== Plasmodium falciparum PF3D7_0717300 – Transcription initiation factor IIE subunit alpha, putative ==

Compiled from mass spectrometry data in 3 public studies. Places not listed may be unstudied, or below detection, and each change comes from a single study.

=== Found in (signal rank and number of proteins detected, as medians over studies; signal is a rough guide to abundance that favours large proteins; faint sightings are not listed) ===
  gametocytes [#1100 of 4300 (1 study)]
  cultured cells [#2400 of 3800 (2 studies, 2100 to 2700)]
  asexual blood stage (Plasmodium falciparum with Homo sapiens) [#3300 of 5900 (1 study)]

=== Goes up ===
  GID2 knockout vs wild type [Plasmodium falciparum parasites in cultured human red blood cells, whole cell lysate]: 1.8-fold (n=5)

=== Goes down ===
  GD1 knockout vs wild type, day 3 [Plasmodium falciparum gametocytes in cultured human red blood cells]: 1.5-fold (n=5)